## CENPK1137D_3141, Squalene monooxygenase, Saccharomyces cerevisiae [N1P3V6]

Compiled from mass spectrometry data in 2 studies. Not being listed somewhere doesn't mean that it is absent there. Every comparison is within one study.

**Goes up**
3D printed PLA matrix in static culture vs static culture without matrix [Saccharomyces cerevisiae yeast cells grown in YPD medium]: 3.2-fold (n=3)
shaking vs static culture [Saccharomyces cerevisiae yeast cells grown in YPD medium]: 2.3-fold (n=3)

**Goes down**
glucan-producing strain 29 vs non-producing strain 48A [Saccharomyces cerevisiae CEN.PK113-11C cells grown in YP-galactose for 3 h]: 2.3-fold (n=4)